## BT_3847 (Peptidyl-prolyl cis-trans isomerase) in Bacteroides thetaiotaomicron [Q8A124]

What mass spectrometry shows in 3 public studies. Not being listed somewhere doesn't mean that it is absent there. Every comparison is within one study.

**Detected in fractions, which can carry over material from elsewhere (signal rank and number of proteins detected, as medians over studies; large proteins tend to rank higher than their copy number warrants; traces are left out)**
* cultured cells, membranes; #710 of 3200 (1 study)

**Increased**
* Bacteroides thetaiotaomicron VPI-5482 cultures in minimal medium | egg-white protein vs glucose as sole carbon source | 3.1x (n=3)
* Bacteroides thetaiotaomicron VPI-5482 cultures in minimal medium | mucin vs glucose as sole carbon source | 2.1x (n=3)
* whole cells of Bacteroides thetaiotaomicron VPI-5482 | rokA (glucokinase) deletion vs wild type | 1.6x (n=5)

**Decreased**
* whole cells of Bacteroides thetaiotaomicron VPI-5482 | ppGpp0 in rokA deletion vs rokA deletion alone | 1.5x (n=5)